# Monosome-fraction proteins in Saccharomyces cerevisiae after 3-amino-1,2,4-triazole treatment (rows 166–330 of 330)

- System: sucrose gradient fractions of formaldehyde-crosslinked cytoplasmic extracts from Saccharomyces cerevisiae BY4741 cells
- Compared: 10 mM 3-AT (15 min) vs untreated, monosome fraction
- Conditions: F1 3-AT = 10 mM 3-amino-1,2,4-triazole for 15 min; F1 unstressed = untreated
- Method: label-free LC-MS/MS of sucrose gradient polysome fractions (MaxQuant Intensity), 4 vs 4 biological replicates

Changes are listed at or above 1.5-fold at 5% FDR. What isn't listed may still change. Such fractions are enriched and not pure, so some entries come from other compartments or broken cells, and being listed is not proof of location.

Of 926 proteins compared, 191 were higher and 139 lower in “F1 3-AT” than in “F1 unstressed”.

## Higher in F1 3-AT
- NOP6 Nucleolar protein 6 | 5.3×, 4/4 agree
- RPL33A Large ribosomal subunit protein eL33A | 5.2×, 4/4 agree
- RPS16B/RPS16A Small ribosomal subunit protein uS9B | 5.2×, 4/4 agree
- ZUO1 Zuotin | 5.2×, 4/4 agree
- RPS20 Small ribosomal subunit protein uS10 | 5.2×, 4/4 agree
- RPL6B Large ribosomal subunit protein eL6B | 5.1×, 4/4 agree
- SDS22 Protein phosphatase 1 regulatory subunit SDS22 | 5.1×, 2/2 agree
- RPS13 Small ribosomal subunit protein uS15 | 5.1×, 4/4 agree
- RPS1B Small ribosomal subunit protein eS1B | 5.1×, 4/4 agree
- YMR178W Uncharacterized protein YMR178W | 5×, 4/4 agree
- EFT1 Elongation factor 2 | 5×, 4/4 agree
- RPL13B Large ribosomal subunit protein eL13B | 4.9×, 4/4 agree
- RPL16B Large ribosomal subunit protein uL13B | 4.9×, 4/4 agree
- RPS3 Small ribosomal subunit protein uS3 | 4.9×, 4/4 agree
- BFR1 Nuclear segregation protein BFR1 | 4.9×, 4/4 agree
- TPS2 Trehalose-phosphatase | 4.9×, 4/4 agree
- RPS18B/RPS18A Small ribosomal subunit protein uS13B | 4.8×, 4/4 agree
- CLU1 Clustered mitochondria protein 1 | 4.8×, 4/4 agree
- RPL16A Large ribosomal subunit protein uL13A | 4.8×, 4/4 agree
- RPL6A Large ribosomal subunit protein eL6A | 4.7×, 4/4 agree
- RPL43B/RPL43A Large ribosomal subunit protein eL43B | 4.7×, 4/4 agree
- RPS8B/RPS8A Small ribosomal subunit protein eS8B | 4.7×, 4/4 agree
- RPL18B/RPL18A Large ribosomal subunit protein eL18B | 4.6×, 4/4 agree
- RPL19B/RPL19A Large ribosomal subunit protein eL19 | 4.5×, 4/4 agree
- RPL22B Large ribosomal subunit protein eL22B | 4.5×, 4/4 agree
- NOP1 rRNA 2'-O-methyltransferase fibrillarin | 4.5×, 4/4 agree
- RPS11B/RPS11A Small ribosomal subunit protein uS17B | 4.5×, 4/4 agree
- PRS4 Ribose-phosphate pyrophosphokinase 4 | 4.5×, 2/2 agree
- RPL24A Large ribosomal subunit protein eL24A | 4.4×, 4/4 agree
- RPL25 Large ribosomal subunit protein uL23 | 4.4×, 4/4 agree
- RPL11B/RPL11A Large ribosomal subunit protein uL5B | 4.4×, 4/4 agree
- RPL33B Large ribosomal subunit protein eL33B | 4.4×, 4/4 agree
- RPL17A Large ribosomal subunit protein uL22A | 4.3×, 4/4 agree
- RPS9B Small ribosomal subunit protein uS4B | 4.3×, 4/4 agree
- RPL20B/RPL20A Large ribosomal subunit protein eL20B | 4.3×, 4/4 agree
- FUN12 Eukaryotic translation initiation factor 5B | 4.2×, 4/4 agree
- RNY1 Ribonuclease T2-like | 4.1×, 2/2 agree
- CSI2 Chitin synthase 3 complex protein CSI2 | 4.1×, 4/4 agree
- ADE3 C-1-tetrahydrofolate synthase, cytoplasmic | 4.1×, 4/4 agree
- NAT5 N-alpha-acetyltransferase NAT5 | 4.1×, 4/4 agree
- RPL15A Large ribosomal subunit protein eL15A | 4×, 4/4 agree
- RPL24B Large ribosomal subunit protein eL24B | 4×, 4/4 agree
- RPL17B Large ribosomal subunit protein uL22B | 3.9×, 4/4 agree
- TMA16 Translation machinery-associated protein 16 | 3.9×, 4/4 agree
- HCA4 ATP-dependent RNA helicase HCA4 | 3.8×, 2/2 agree
- FET3 Iron transport multicopper oxidase FET3 | 3.8×, 4/4 agree
- DBP2 ATP-dependent RNA helicase DBP2 | 3.7×, 4/4 agree
- MDN1 Midasin | 3.7×, 4/4 agree
- YCR090C UPF0587 protein YCR090C | 3.7×, 4/4 agree
- RPS31/RPL40B/RPL40A/… Ubiquitin-ribosomal protein eS31 fusion protein | 3.7×, 4/4 agree
- SSD1 Protein SSD1 | 3.6×, 4/4 agree
- RPA49 DNA-directed RNA polymerase I subunit RPA49 | 3.5×, 4/4 agree
- RRP5 rRNA biogenesis protein RRP5 | 3.5×, 4/4 agree
- TWF1 Twinfilin-1 | 3.5×, 4/4 agree
- SCP160 Protein SCP160 | 3.4×, 4/4 agree
- RAT1 5'-3' exoribonuclease 2 | 3.4×, 4/4 agree
- MRP4 Small ribosomal subunit protein uS2m | 3.4×, 2/2 agree
- UTP6 U3 small nucleolar RNA-associated protein 6 | 3.4×, 4/4 agree
- RIX7 Ribosome biogenesis ATPase RIX7 | 3.3×, 4/4 agree
- CBF5 H/ACA ribonucleoprotein complex subunit CBF5 | 3.3×, 4/4 agree
- SSZ1 Ribosome-associated complex subunit SSZ1 | 3.3×, 4/4 agree
- OXP1 5-oxoprolinase | 3.3×, 3/3 agree
- ARB1 ABC transporter ATP-binding protein ARB1 | 3.2×, 4/4 agree
- YGR054W Eukaryotic translation initiation factor 2A | 3.1×, 4/4 agree
- TPM1 Tropomyosin-1 | 3×, 4/4 agree
- NAT1 N-terminal acetyltransferase A complex subunit NAT1 | 2.9×, 4/4 agree
- APN1 Apurinic-apyrimidinic endonuclease 1 | 2.7×, 4/4 agree
- YEF3 Elongation factor 3A | 2.7×, 4/4 agree
- CDC37 Hsp90 co-chaperone Cdc37 | 2.7×, 2/2 agree
- GPD2 Glycerol-3-phosphate dehydrogenase [NAD(+)] 2, mitochondrial | 2.7×, 4/4 agree
- PDI1 Protein disulfide-isomerase | 2.6×, 4/4 agree
- NOB1 20S-pre-rRNA D-site endonuclease NOB1 | 2.6×, 4/4 agree
- MRT4 Ribosome assembly factor MRT4 | 2.5×, 4/4 agree
- NOP56 Nucleolar protein 56 | 2.5×, 4/4 agree
- TMA64 Translation machinery-associated protein 64 | 2.5×, 4/4 agree
- DIM1 Dimethyladenosine transferase | 2.4×, 4/4 agree
- GSF2 Glucose-signaling factor 2 | 2.4×, 3/3 agree
- MAP1 Methionine aminopeptidase 1 | 2.4×, 4/4 agree
- YOP1 Protein YOP1 | 2.3×, 4/4 agree
- UBC1 Ubiquitin-conjugating enzyme E2 1 | 2.3×, 4/4 agree
- GDA1 Guanosine-diphosphatase | 2.2×, 4/4 agree
- NCL1 Multisite-specific tRNA:(cytosine-C(5))-methyltransferase | 2.2×, 4/4 agree
- DBP9 ATP-dependent RNA helicase DBP9 | 2.2×, 3/3 agree
- NCP1 NADPH--cytochrome P450 reductase | 2.2×, 4/4 agree
- PHO88 SRP-independent targeting protein 3 | 2.2×, 4/4 agree
- MIS1 C-1-tetrahydrofolate synthase, mitochondrial | 2.1×, 4/4 agree
- PUS1 tRNA pseudouridine synthase 1 | 2.1×, 4/4 agree
- HMO1 High mobility group protein 1 | 2.1×, 4/4 agree
- MEX67 mRNA export factor MEX67 | 2.1×, 4/4 agree
- RRP12 Ribosomal RNA-processing protein 12 | 2.1×, 4/4 agree
- RTN1 Reticulon-like protein 1 | 2.1×, 4/4 agree
- URA7 CTP synthase 1 | 2.1×, 4/4 agree
- SEC21 Coatomer subunit gamma | 2.1×, 4/4 agree
- SSH1 Sec sixty-one protein homolog | 2.1×, 4/4 agree
- EGD2 Nascent polypeptide-associated complex subunit alpha | 2×, 4/4 agree
- RVS167 Reduced viability upon starvation protein 167 | 1.9×, 4/4 agree
- RIO1 Serine/threonine-protein kinase RIO1 | 1.9×, 4/4 agree
- DED1 ATP-dependent RNA helicase DED1 | 1.9×, 4/4 agree
- TMA46 Translation machinery-associated protein 46 | 1.8×, 4/4 agree
- PEP4 Saccharopepsin | 1.8×, 4/4 agree
- DPM1 Dolichol-phosphate mannosyltransferase | 1.8×, 4/4 agree
- ARC1 tRNA-aminoacylation cofactor ARC1 | 1.8×, 4/4 agree
- SUI3 Eukaryotic translation initiation factor 2 subunit beta | 1.8×, 4/4 agree
- NEW1 [NU+] prion formation protein 1 | 1.7×, 4/4 agree
- GUS1 Glutamate--tRNA ligase, cytoplasmic | 1.7×, 4/4 agree
- PAB1 Polyadenylate-binding protein, cytoplasmic and nuclear | 1.7×, 4/4 agree
- NOP7 Pescadillo homolog | 1.7×, 4/4 agree
- NUG1 Nuclear GTP-binding protein NUG1 | 1.7×, 4/4 agree
- SRO9 RNA-binding protein SRO9 | 1.6×, 4/4 agree

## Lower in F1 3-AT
- YMR099C Glucose-6-phosphate 1-epimerase | 2.3×, 4/4 agree
- HOM2 Aspartate-semialdehyde dehydrogenase | 2.3×, 4/4 agree
- PDX1 Pyruvate dehydrogenase complex protein X component, mitochondrial | 2.3×, 4/4 agree
- YLR179C Uncharacterized protein YLR179C | 2.2×, 4/4 agree
- PRS1 Ribose-phosphate pyrophosphokinase 1 | 2.2×, 4/4 agree
- UBP6 Ubiquitin carboxyl-terminal hydrolase 6 | 2.2×, 4/4 agree
- VPH1 V-type proton ATPase subunit a, vacuolar isoform | 2.2×, 4/4 agree
- NIF3 NGG1-interacting factor 3 | 2.2×, 4/4 agree
- HXK1 Hexokinase-1 | 2.2×, 4/4 agree
- HIS7 Imidazole glycerol phosphate synthase hisHF | 2.1×, 4/4 agree
- ATP2 ATP synthase subunit beta, mitochondrial | 2.1×, 4/4 agree
- SFM1 Protein arginine N-methyltransferase SFM1 | 2.1×, 3/3 agree
- WTM1 Transcriptional modulator WTM1 | 2.1×, 4/4 agree
- TAL1 Transaldolase | 2.1×, 4/4 agree
- IPI3 Pre-rRNA-processing protein IPI3 | 2.1×, 4/4 agree
- ILV1 Threonine dehydratase, mitochondrial | 2.1×, 4/4 agree
- LIA1 Deoxyhypusine hydroxylase | 2.1×, 4/4 agree
- CAR2 Ornithine aminotransferase | 2×, 4/4 agree
- RPN3 26S proteasome regulatory subunit RPN3 | 2×, 4/4 agree
- YDL086W Putative carboxymethylenebutenolidase | 2×, 3/3 agree
- PGM2 Phosphoglucomutase 2 | 2×, 4/4 agree
- HSP60 Heat shock protein 60, mitochondrial | 2×, 4/4 agree
- SAM4 Homocysteine S-methyltransferase 2 | 2×, 4/4 agree
- GLT1 Glutamate synthase [NADH] | 1.9×, 4/4 agree
- PRO3 Pyrroline-5-carboxylate reductase | 1.9×, 4/4 agree
- ERG10 Acetyl-CoA acetyltransferase | 1.9×, 4/4 agree
- SCL1 Proteasome subunit alpha type-1 | 1.9×, 4/4 agree
- PAN5 2-dehydropantoate 2-reductase | 1.9×, 3/3 agree
- CYS4 Cystathionine beta-synthase | 1.9×, 4/4 agree
- PRE10 Probable proteasome subunit alpha type-7 | 1.9×, 4/4 agree
- PRE6 Proteasome subunit alpha type-4 | 1.9×, 4/4 agree
- STI1 Heat shock protein STI1 | 1.8×, 4/4 agree
- LYS12 Homoisocitrate dehydrogenase, mitochondrial | 1.8×, 4/4 agree
- WRS1 Tryptophan--tRNA ligase, cytoplasmic | 1.8×, 4/4 agree
- PMA1/PMA2 Plasma membrane ATPase 1 | 1.8×, 4/4 agree
- KRE6 Beta-glucan synthesis-associated protein KRE6 | 1.8×, 4/4 agree
- GRE3 NADPH-dependent aldose reductase GRE3 | 1.8×, 4/4 agree
- CHC1 Clathrin heavy chain | 1.7×, 4/4 agree
- TRR1 Thioredoxin reductase 1 | 1.7×, 4/4 agree
- ILV5 Ketol-acid reductoisomerase, mitochondrial | 1.7×, 4/4 agree
- PRE7 Proteasome subunit beta type-6 | 1.7×, 4/4 agree
- SAM2 S-adenosylmethionine synthase 2 | 1.7×, 4/4 agree
- VMA2 V-type proton ATPase subunit B | 1.7×, 4/4 agree
- PGI1 Glucose-6-phosphate isomerase | 1.7×, 4/4 agree
- FRD1 Fumarate reductase 1 | 1.7×, 4/4 agree
- APE2 Aminopeptidase 2, mitochondrial | 1.6×, 4/4 agree
- YDR341C Arginine--tRNA ligase, cytoplasmic | 1.6×, 4/4 agree
- SOD1 Superoxide dismutase [Cu-Zn] | 1.6×, 4/4 agree
- GLK1 Glucokinase-1 | 1.6×, 4/4 agree
- ACO1 Aconitate hydratase, mitochondrial | 1.6×, 4/4 agree
- CCT7 T-complex protein 1 subunit eta | 1.6×, 4/4 agree
- DLD3 D-2-hydroxyglutarate--pyruvate transhydrogenase DLD3 | 1.6×, 4/4 agree
- CDC19 Pyruvate kinase 1 | 1.5×, 4/4 agree
- FPR1 FK506-binding protein 1 | 1.5×, 4/4 agree
- IDP1 Isocitrate dehydrogenase [NADP], mitochondrial | 1.5×, 4/4 agree
- ADE2 Phosphoribosylaminoimidazole carboxylase | 1.5×, 4/4 agree